Rattus norvegicus Heg1 – Heart development protein with EGF-like domains 1

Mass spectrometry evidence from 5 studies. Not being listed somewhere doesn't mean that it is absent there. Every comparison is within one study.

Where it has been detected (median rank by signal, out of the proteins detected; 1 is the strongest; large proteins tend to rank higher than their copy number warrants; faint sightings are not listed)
• cerebrospinal fluid; #270 of 480 (1 study)
• R28 cells; #1700 of 4200 (1 study)
• heart; #3800 of 6500 (2 studies, 3200 to 4300)
• spinal cord; #4900 of 7100 (1 study)